# Rattus norvegicus Immunoglobulin superfamily member 11 (Igsf11)

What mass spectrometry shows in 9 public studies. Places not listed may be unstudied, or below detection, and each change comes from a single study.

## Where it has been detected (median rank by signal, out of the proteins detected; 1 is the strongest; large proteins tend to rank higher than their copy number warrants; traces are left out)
• cerebellar white matter: no. 1900 of 4900 (1 study)
• cerebellum molecular layer: no. 2500 of 5100 (1 study)
• hippocampus: no. 4300 of 8500 (2 studies, 3900 to 4600)
• kidney tubules: no. 3600 of 5900 (1 study)
• spinal cord: no. 3700 of 5500 (4 studies, 1900 to 4400)
• INS-1E cells: no. 7000 of 10000 (1 study)